== Schizosaccharomyces pombe tol1, 3'(2'),5'-bisphosphate nucleotidase ==

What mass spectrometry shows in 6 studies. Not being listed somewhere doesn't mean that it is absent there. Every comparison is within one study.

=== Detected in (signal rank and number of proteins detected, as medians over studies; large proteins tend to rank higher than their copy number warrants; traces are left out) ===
- cultured cells	rank 360 of 1800 (4 studies, 190 to 520)

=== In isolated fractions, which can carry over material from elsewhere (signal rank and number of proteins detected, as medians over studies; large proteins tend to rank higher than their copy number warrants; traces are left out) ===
- cultured cells, culture medium	rank 520 of 2800 (1 study)

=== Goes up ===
- phosphate starvation for 12 h vs phosphate-replete medium [culture medium of Schizosaccharomyces pombe cells grown in defined synthetic medium for 12 h]: 4.1-fold (n=3)

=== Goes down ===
- phosphate-free medium for 8 h vs before starvation [Schizosaccharomyces pombe whole-cell lysates]: 1.4-fold
- phosphate-free medium for 12 h vs before starvation [Schizosaccharomyces pombe whole-cell lysates]: 1.5-fold
- phosphate-free medium for 24 h vs before starvation [Schizosaccharomyces pombe whole-cell lysates]: 2-fold